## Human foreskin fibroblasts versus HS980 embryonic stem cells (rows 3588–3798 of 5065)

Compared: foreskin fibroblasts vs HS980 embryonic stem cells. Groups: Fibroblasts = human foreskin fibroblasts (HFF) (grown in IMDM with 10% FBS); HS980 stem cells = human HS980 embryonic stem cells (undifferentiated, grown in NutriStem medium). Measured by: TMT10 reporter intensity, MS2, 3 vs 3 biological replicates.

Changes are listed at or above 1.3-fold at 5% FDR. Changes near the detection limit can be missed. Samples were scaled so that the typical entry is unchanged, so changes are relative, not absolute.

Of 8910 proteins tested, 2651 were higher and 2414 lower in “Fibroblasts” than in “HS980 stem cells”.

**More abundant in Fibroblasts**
  AP2M1 – AP-2 complex subunit mu [Q96CW1]  1.6x, 3/3 agree
  POLB – DNA polymerase beta [P06746]  1.6x, 3/3 agree
  LRRC57 – Leucine-rich repeat-containing protein 57 [Q8N9N7]  1.6x, 3/3 agree
  WDR11 – WD repeat-containing protein 11 [Q9BZH6]  1.6x, 3/3 agree
  ASAH1 – Acid ceramidase [Q13510]  1.6x, 3/3 agree
  PPP1R11 – E3 ubiquitin-protein ligase PPP1R11 [O60927]  1.6x, 3/3 agree
  WWC1 – Protein KIBRA [Q8IX03]  1.6x, 3/3 agree
  GTF2A1 – Transcription initiation factor IIA subunit 1 [P52655]  1.6x, 3/3 agree
  CBY1 – Protein chibby homolog 1 [Q9Y3M2]  1.6x, 3/3 agree
  VPS33A – Vacuolar protein sorting-associated protein 33A [Q96AX1]  1.6x, 3/3 agree
  RABEP1 – Rab GTPase-binding effector protein 1 [Q15276]  1.6x, 3/3 agree
  ATP13A3 – Polyamine-transporting ATPase 13A3 [Q9H7F0]  1.6x, 3/3 agree
  SHC1 – SHC-transforming protein 1 [P29353]  1.6x, 3/3 agree
  VPS53 – Vacuolar protein sorting-associated protein 53 homolog [Q5VIR6]  1.6x, 3/3 agree
  SOCS2 – Suppressor of cytokine signaling 2 [O14508]  1.6x, 3/3 agree
  ZDHHC5 – Palmitoyltransferase ZDHHC5 [Q9C0B5]  1.6x, 3/3 agree
  MSN – Moesin [P26038]  1.6x, 3/3 agree
  WDR1 – WD repeat-containing protein 1 [O75083]  1.6x, 3/3 agree
  MED13L – Mediator of RNA polymerase II transcription subunit 13-like [Q71F56]  1.6x, 3/3 agree
  RNF123 – E3 ubiquitin-protein ligase RNF123 [Q5XPI4]  1.6x, 3/3 agree
  ESD – S-formylglutathione hydrolase [P10768]  1.6x, 3/3 agree
  BLOC1S6 – Biogenesis of lysosome-related organelles complex 1 subunit 6 [Q9UL45]  1.6x, 3/3 agree
  FEZ1 – Fasciculation and elongation protein zeta-1 [Q99689]  1.6x, 3/3 agree
  FAM83G – Protein FAM83G [A6ND36]  1.6x, 3/3 agree
  CYFIP1 – Cytoplasmic FMR1-interacting protein 1 [Q7L576]  1.6x, 3/3 agree
  BTN2A1 – Butyrophilin subfamily 2 member A1 [Q7KYR7]  1.6x, 3/3 agree
  HSPA5 – Endoplasmic reticulum chaperone BiP [P11021]  1.6x, 3/3 agree
  WASHC2C – WASH complex subunit 2C [Q9Y4E1]  1.6x, 3/3 agree
  RTCA – RNA 3'-terminal phosphate cyclase [O00442]  1.6x, 3/3 agree
  RHOB – Rho-related GTP-binding protein RhoB [P62745]  1.6x, 3/3 agree
  ARHGAP23 – Rho GTPase-activating protein 23 [Q9P227]  1.6x, 3/3 agree
  CEP170 – Centrosomal protein of 170 kDa [Q5SW79]  1.6x, 3/3 agree
  SNX15 – Sorting nexin-15 [Q9NRS6]  1.6x, 3/3 agree
  GLUD1 – Glutamate dehydrogenase 1, mitochondrial [P00367]  1.6x, 3/3 agree
  AP5S1 – AP-5 complex subunit sigma-1 [Q9NUS5]  1.6x, 3/3 agree
  TPRG1L – Tumor protein p63-regulated gene 1-like protein [Q5T0D9]  1.6x, 3/3 agree
  DDHD2 – Triacylglycerol hydrolase DDHD2 [O94830]  1.6x, 3/3 agree
  NFX1 – Transcriptional repressor NF-X1 [Q12986]  1.6x, 3/3 agree
  CCDC77 – Coiled-coil domain-containing protein 77 [Q9BR77]  1.6x, 3/3 agree
  MEMO1 – Protein MEMO1 [Q9Y316]  1.6x, 3/3 agree
  TMEM127 – Transmembrane protein 127 [O75204]  1.6x, 3/3 agree
  MECR – Enoyl-[acyl-carrier-protein] reductase, mitochondrial [Q9BV79]  1.6x, 3/3 agree
  HDAC5 – Histone deacetylase 5 [Q9UQL6]  1.6x, 3/3 agree
  COX6C – Cytochrome c oxidase subunit 6C [P09669]  1.6x, 3/3 agree
  BORCS5 – BLOC-1-related complex subunit 5 [Q969J3]  1.6x, 3/3 agree
  TES – Testin [Q9UGI8]  1.6x, 3/3 agree
  MLLT3 – Protein AF-9 [P42568]  1.5x, 3/3 agree
  INPP5A – Inositol polyphosphate-5-phosphatase A [Q14642]  1.5x, 3/3 agree
  VPS54 – Vacuolar protein sorting-associated protein 54 [Q9P1Q0]  1.5x, 3/3 agree
  SPR – Sepiapterin reductase [P35270]  1.5x, 3/3 agree
  FOXP1 – Forkhead box protein P1 [Q9H334]  1.5x, 3/3 agree
  TRIM32 – E3 ubiquitin-protein ligase TRIM32 [Q13049]  1.5x, 3/3 agree
  NAXD – ATP-dependent (S)-NAD(P)H-hydrate dehydratase [Q8IW45]  1.5x, 3/3 agree
  PUSL1 – tRNA pseudouridine synthase-like 1 [Q8N0Z8]  1.5x, 3/3 agree
  SDF2L1 – Stromal cell-derived factor 2-like protein 1 [Q9HCN8]  1.5x, 3/3 agree
  SPTLC2 – Serine palmitoyltransferase 2 [O15270]  1.5x, 3/3 agree
  CALCOCO2 – Calcium-binding and coiled-coil domain-containing protein 2 [Q13137]  1.5x, 3/3 agree
  NCAM1 – Neural cell adhesion molecule 1 [H7BYX6]  1.5x, 3/3 agree
  NANP – N-acylneuraminate-9-phosphatase [Q8TBE9]  1.5x, 3/3 agree
  MKRN2 – E3 ubiquitin-protein ligase makorin-2 [Q9H000]  1.5x, 3/3 agree
  TRAF3IP2 – E3 ubiquitin ligase TRAF3IP2 [O43734]  1.5x, 3/3 agree
  XYLB – Xylulose kinase [O75191]  1.5x, 3/3 agree
  MAN1B1 – Endoplasmic reticulum mannosyl-oligosaccharide 1,2-alpha-mannosidase [Q9UKM7]  1.5x, 3/3 agree
  CA13 – Carbonic anhydrase 13 [Q8N1Q1]  1.5x, 3/3 agree
  MTCL1 – Microtubule cross-linking factor 1 [Q9Y4B5]  1.5x, 3/3 agree
  A0A2R8Y611  1.5x, 3/3 agree
  KLF13 – Krueppel-like factor 13 [Q9Y2Y9]  1.5x, 3/3 agree
  SKIC2 – Superkiller complex protein 2 [Q15477]  1.5x, 3/3 agree
  ZFAND2B – AN1-type zinc finger protein 2B [Q8WV99]  1.5x, 3/3 agree
  CRIP1 – Cysteine-rich protein 1 [P50238]  1.5x, 3/3 agree
  DYNLT1 – Dynein light chain Tctex-type 1 [P63172]  1.5x, 3/3 agree
  ZBTB7A – Zinc finger and BTB domain-containing protein 7A [O95365]  1.5x, 3/3 agree
  SVIP – Small VCP/p97-interacting protein [Q8NHG7]  1.5x, 3/3 agree
  TRIM21 – E3 ubiquitin-protein ligase TRIM21 [P19474]  1.5x, 3/3 agree
  OXTR – Oxytocin receptor [P30559]  1.5x, 3/3 agree
  TMUB1 – Transmembrane and ubiquitin-like domain-containing protein 1 [Q9BVT8]  1.5x, 3/3 agree
  DPY19L1 – Protein C-mannosyl-transferase DPY19L1 [Q2PZI1]  1.5x, 3/3 agree
  PLBD2 – Putative phospholipase B-like 2 [Q8NHP8]  1.5x, 3/3 agree
  PSD3 – PH and SEC7 domain-containing protein 3 [Q9NYI0]  1.5x, 3/3 agree
  PDZD8 – PDZ domain-containing protein 8 [Q8NEN9]  1.5x, 3/3 agree
  CEP83 – Centrosomal protein of 83 kDa [Q9Y592]  1.5x, 3/3 agree
  CRK – Adapter molecule crk [P46108]  1.5x, 3/3 agree
  LAMB1 – Laminin subunit beta-1 [P07942]  1.5x, 3/3 agree
  SPNS1 – Protein spinster homolog 1 [Q9H2V7]  1.5x, 3/3 agree
  ZSCAN18 – Zinc finger and SCAN domain-containing protein 18 [Q8TBC5]  1.5x, 3/3 agree
  KIAA2013 – Uncharacterized protein KIAA2013 [Q8IYS2]  1.5x, 3/3 agree
  ZBED6 – Zinc finger BED domain-containing protein 6 [P86452]  1.5x, 3/3 agree
  ROCK2 – Rho-associated protein kinase 2 [O75116]  1.5x, 3/3 agree
  BCAT2 – Branched-chain-amino-acid aminotransferase, mitochondrial [O15382]  1.5x, 3/3 agree
  EXT1 – Exostosin-1 [Q16394]  1.5x, 3/3 agree
  RNF213 – E3 ubiquitin-protein ligase RNF213 [Q63HN8]  1.5x, 3/3 agree
  TMUB2 – Transmembrane and ubiquitin-like domain-containing protein 2 [Q71RG4]  1.5x, 3/3 agree
  NDUFS2 – NADH dehydrogenase [ubiquinone] iron-sulfur protein 2, mitochondrial [O75306]  1.5x, 3/3 agree
  SPATS2L – SPATS2-like protein [Q9NUQ6]  1.5x, 3/3 agree
  AP3M2 – AP-3 complex subunit mu-2 [P53677]  1.5x, 3/3 agree
  GABARAPL1 – Gamma-aminobutyric acid receptor-associated protein-like 1 [Q9H0R8]  1.5x, 3/3 agree
  TM9SF4 – Transmembrane 9 superfamily member 4 [Q92544]  1.5x, 3/3 agree
  SRGAP2 – SLIT-ROBO Rho GTPase-activating protein 2 [O75044]  1.5x, 3/3 agree
  OSTM1 – Osteopetrosis-associated transmembrane protein 1 [Q86WC4]  1.5x, 3/3 agree
  COG4 – Conserved oligomeric Golgi complex subunit 4 [Q9H9E3]  1.5x, 3/3 agree
  SEPTIN2 – Septin-2 [Q15019]  1.5x, 3/3 agree
  LONP2 – Lon protease homolog 2, peroxisomal [Q86WA8]  1.5x, 3/3 agree
  FBXL20 – F-box/LRR-repeat protein 20 [Q96IG2]  1.5x, 3/3 agree
  LGR4 – Leucine-rich repeat-containing G-protein coupled receptor 4 [Q9BXB1]  1.5x, 3/3 agree
  HECW1 – E3 ubiquitin-protein ligase HECW1 [Q76N89]  1.5x, 3/3 agree

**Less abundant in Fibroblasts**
  RRP12 – RRP12-like protein [Q5JTH9]  1.4x, 3/3 agree
  SERPINB5 – Serpin B5 [P36952]  1.4x, 3/3 agree
  FHDC1 – FH2 domain-containing protein 1 [Q9C0D6]  1.4x, 3/3 agree
  BRSK2 – Serine/threonine-protein kinase BRSK2 [Q8IWQ3]  1.4x, 3/3 agree
  PRPF19 – Pre-mRNA-processing factor 19 [Q9UMS4]  1.4x, 3/3 agree
  PRKCI – Protein kinase C iota type [P41743]  1.4x, 3/3 agree
  PDLIM1 – PDZ and LIM domain protein 1 [O00151]  1.4x, 3/3 agree
  RIOX1 – Ribosomal oxygenase 1 [Q9H6W3]  1.4x, 3/3 agree
  TIMM8B – Mitochondrial import inner membrane translocase subunit Tim8 B [Q9Y5J9]  1.4x, 3/3 agree
  PARG – Poly(ADP-ribose) glycohydrolase [Q86W56]  1.4x, 3/3 agree
  TRIM33 – E3 ubiquitin-protein ligase TRIM33 [Q9UPN9]  1.4x, 3/3 agree
  SRFBP1 – Serum response factor-binding protein 1 [Q8NEF9]  1.4x, 3/3 agree
  FANCB – Fanconi anemia group B protein [Q8NB91]  1.4x, 3/3 agree
  SF3A1 – Splicing factor 3A subunit 1 [Q15459]  1.4x, 3/3 agree
  KHSRP – Far upstream element-binding protein 2 [Q92945]  1.4x, 3/3 agree
  PNMA8B – Paraneoplastic antigen-like protein 8B [Q9ULN7]  1.4x, 3/3 agree
  POLD2 – DNA polymerase delta subunit 2 [P49005]  1.4x, 3/3 agree
  HDHD5 – Haloacid dehalogenase-like hydrolase domain-containing 5 [Q9BXW7]  1.4x, 3/3 agree
  RPL14 – Large ribosomal subunit protein eL14 [P50914]  1.4x, 3/3 agree
  KRI1 – Protein KRI1 homolog [Q8N9T8]  1.4x, 3/3 agree
  SORD – Sorbitol dehydrogenase [Q00796]  1.4x, 3/3 agree
  DUSP23 – Dual specificity protein phosphatase 23 [Q9BVJ7]  1.4x, 3/3 agree
  CWC25 – Pre-mRNA-splicing factor CWC25 homolog [Q9NXE8]  1.4x, 3/3 agree
  GPR143 – G-protein coupled receptor 143 [P51810]  1.4x, 3/3 agree
  TTF2 – Transcription termination factor 2 [Q9UNY4]  1.4x, 3/3 agree
  SF3B4 – Splicing factor 3B subunit 4 [Q15427]  1.4x, 3/3 agree
  CCDC141 – Coiled-coil domain-containing protein 141 [Q6ZP82]  1.4x, 3/3 agree
  GPRC5B – G-protein coupled receptor family C group 5 member B [Q9NZH0]  1.4x, 3/3 agree
  UQCC1 – Ubiquinol-cytochrome c reductase complex assembly factor 1 [Q9NVA1]  1.4x, 3/3 agree
  GGA2 – ADP-ribosylation factor-binding protein GGA2 [Q9UJY4]  1.4x, 3/3 agree
  GCLC – Glutamate--cysteine ligase catalytic subunit [P48506]  1.4x, 3/3 agree
  IK – Protein Red [Q13123]  1.4x, 3/3 agree
  HDAC1 – Histone deacetylase 1 [Q13547]  1.4x, 3/3 agree
  TYW1/TYW1B – S-adenosyl-L-methionine-dependent tRNA 4-demethylwyosine synthase TYW1 [Q9NV66]  1.4x, 3/3 agree
  LSM4 – U6 snRNA-associated Sm-like protein LSm4 [Q9Y4Z0]  1.4x, 3/3 agree
  PRMT5 – Protein arginine N-methyltransferase 5 [O14744]  1.4x, 3/3 agree
  EOLA2/EOLA1 – Protein EOLA2 [Q96DE9]  1.4x, 3/3 agree
  EPHA7 – Ephrin type-A receptor 7 [Q15375]  1.4x, 3/3 agree
  KLHDC7A – Kelch domain-containing protein 7A [Q5VTJ3]  1.4x, 3/3 agree
  ARHGEF16 – Rho guanine nucleotide exchange factor 16 [Q5VV41]  1.4x, 3/3 agree
  ANKZF1 – tRNA endonuclease ANKZF1 [Q9H8Y5]  1.4x, 3/3 agree
  DENND11 – DENN domain-containing protein 11 [A4D1U4]  1.4x, 3/3 agree
  SH2B2 – SH2B adapter protein 2 [O14492]  1.4x, 3/3 agree
  SIRT7 – NAD-dependent protein deacetylase sirtuin-7 [Q9NRC8]  1.4x, 3/3 agree
  CIP2A – Protein CIP2A [Q8TCG1]  1.4x, 3/3 agree
  TRIM13 – E3 ubiquitin-protein ligase TRIM13 [O60858]  1.4x, 3/3 agree
  B3GNT2 – N-acetyllactosaminide beta-1,3-N-acetylglucosaminyltransferase 2 [Q9NY97]  1.4x, 3/3 agree
  INTS7 – Integrator complex subunit 7 [Q9NVH2]  1.4x, 3/3 agree
  MOCS1 – Molybdenum cofactor biosynthesis protein 1 [Q9NZB8]  1.4x, 3/3 agree
  CETN3 – Centrin-3 [O15182]  1.4x, 3/3 agree
  SRSF9 – Serine/arginine-rich splicing factor 9 [Q13242]  1.4x, 3/3 agree
  ECH1 – Delta(3,5)-Delta(2,4)-dienoyl-CoA isomerase, mitochondrial [Q13011]  1.4x, 3/3 agree
  SBNO1 – Protein strawberry notch homolog 1 [A3KN83]  1.4x, 3/3 agree
  DDX42 – ATP-dependent RNA helicase DDX42 [Q86XP3]  1.4x, 3/3 agree
  OGT – UDP-N-acetylglucosamine--peptide N-acetylglucosaminyltransferase 110 kDa subunit [O15294]  1.4x, 3/3 agree
  SEZ6L2 – Seizure 6-like protein 2 [Q6UXD5]  1.4x, 3/3 agree
  PUF60 – Poly(U)-binding-splicing factor PUF60 [Q9UHX1]  1.4x, 3/3 agree
  PSPC1 – Paraspeckle component 1 [Q8WXF1]  1.4x, 3/3 agree
  NOB1 – RNA-binding protein NOB1 [Q9ULX3]  1.4x, 3/3 agree
  MED31 – Mediator of RNA polymerase II transcription subunit 31 [Q9Y3C7]  1.4x, 3/3 agree
  DDX39B – Spliceosome RNA helicase DDX39B [Q13838]  1.4x, 3/3 agree
  TTC39C – Tetratricopeptide repeat protein 39C [Q8N584]  1.4x, 3/3 agree
  CLP1 – Polyribonucleotide 5'-hydroxyl-kinase Clp1 [Q92989]  1.4x, 3/3 agree
  DPH1 – 2-(3-amino-3-carboxypropyl)histidine synthase subunit 1 [Q9BZG8]  1.4x, 3/3 agree
  KIAA1958 – Uncharacterized protein KIAA1958 [Q8N8K9]  1.4x, 3/3 agree
  ZNF106 – Zinc finger protein 106 [Q9H2Y7]  1.4x, 3/3 agree
  DDX25 – ATP-dependent RNA helicase DDX25 [Q9UHL0]  1.4x, 3/3 agree
  RTEL1 – Regulator of telomere elongation helicase 1 [Q9NZ71]  1.4x, 3/3 agree
  IDI1 – Isopentenyl-diphosphate Delta-isomerase 1 [Q13907]  1.4x, 3/3 agree
  STAP2 – Signal-transducing adaptor protein 2 [Q9UGK3]  1.4x, 3/3 agree
  PSMC3IP – Homologous-pairing protein 2 homolog [Q9P2W1]  1.4x, 3/3 agree
  POLR2B – DNA-directed RNA polymerase II subunit RPB2 [P30876]  1.4x, 3/3 agree
  SLC11A2 – Natural resistance-associated macrophage protein 2 [P49281]  1.4x, 3/3 agree
  FNBP4 – Formin-binding protein 4 [Q8N3X1]  1.4x, 3/3 agree
  H1-2 – Histone H1.2 [P16403]  1.4x, 3/3 agree
  PHF10 – PHD finger protein 10 [Q8WUB8]  1.4x, 3/3 agree
  DDX56 – Probable ATP-dependent RNA helicase DDX56 [Q9NY93]  1.4x, 3/3 agree
  METTL2B – tRNA N(3)-cytidine methyltransferase METTL2B [Q6P1Q9]  1.4x, 3/3 agree
  MSH3 – DNA mismatch repair protein Msh3 [P20585]  1.4x, 3/3 agree
  DDR1 – Epithelial discoidin domain-containing receptor 1 [Q08345]  1.4x, 3/3 agree
  ERP29 – Endoplasmic reticulum resident protein 29 [P30040]  1.4x, 3/3 agree
  POLR1E – DNA-directed RNA polymerase I subunit RPA49 [Q9GZS1]  1.4x, 3/3 agree
  BRIP1 – Fanconi anemia group J protein [Q9BX63]  1.4x, 3/3 agree
  ORC1 – Origin recognition complex subunit 1 [Q13415]  1.4x, 3/3 agree
  WDR25 – WD repeat-containing protein 25 [Q64LD2]  1.4x, 3/3 agree
  NOL12 – Nucleolar protein 12 [Q9UGY1]  1.4x, 3/3 agree
  NUP93 – Nuclear pore complex protein Nup93 [Q8N1F7]  1.4x, 3/3 agree
  CASP8AP2 – CASP8-associated protein 2 [Q9UKL3]  1.4x, 3/3 agree
  ZMAT2 – Zinc finger matrin-type protein 2 [Q96NC0]  1.4x, 3/3 agree
  RRS1 – Ribosome biogenesis regulatory protein homolog [Q15050]  1.4x, 3/3 agree
  SUPT5H – Transcription elongation factor SPT5 [O00267]  1.4x, 3/3 agree
  SOD1 – Superoxide dismutase [Cu-Zn] [P00441]  1.4x, 3/3 agree
  NACA – Nascent polypeptide-associated complex subunit alpha [Q13765]  1.4x, 3/3 agree
  CKAP2 – Cytoskeleton-associated protein 2 [Q8WWK9]  1.4x, 3/3 agree
  GTF2E1 – General transcription factor IIE subunit 1 [P29083]  1.4x, 3/3 agree
  SHISA2 – Protein shisa-2 homolog [Q6UWI4]  1.4x, 3/3 agree
  ZNF689 – Zinc finger protein 689 [Q96CS4]  1.4x, 3/3 agree
  DHTKD1 – 2-oxoadipate dehydrogenase complex component E1 [Q96HY7]  1.4x, 3/3 agree
  CTNNBIP1 – Beta-catenin-interacting protein 1 [Q9NSA3]  1.4x, 3/3 agree
  PYM1 – Partner of Y14 and mago [Q9BRP8]  1.4x, 3/3 agree
  CEP43 – Centrosomal protein 43 [O95684]  1.4x, 3/3 agree
  DMXL1 – DmX-like protein 1 [Q9Y485]  1.4x, 3/3 agree
  CBR4 – 3-oxoacyl-[acyl-carrier-protein] reductase [Q8N4T8]  1.4x, 3/3 agree
  RDH11 – Retinol dehydrogenase 11 [Q8TC12]  1.4x, 3/3 agree
  GGT7 – Glutathione hydrolase 7 [Q9UJ14]  1.4x, 3/3 agree
  IGSF8 – Immunoglobulin superfamily member 8 [Q969P0]  1.4x, 3/3 agree